== ANO10 (Anoctamin) in Bos taurus ==

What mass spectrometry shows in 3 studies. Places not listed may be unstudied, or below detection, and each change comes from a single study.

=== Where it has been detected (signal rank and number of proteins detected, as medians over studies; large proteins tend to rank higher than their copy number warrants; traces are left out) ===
- 4-6 cell embryo: rank 880 of 1600 (1 study)
- embryo: rank 940 of 1700 (1 study)
- 8-12 cell embryo: rank 950 of 1600 (1 study)
- kidney: rank 2000 of 5200 (1 study)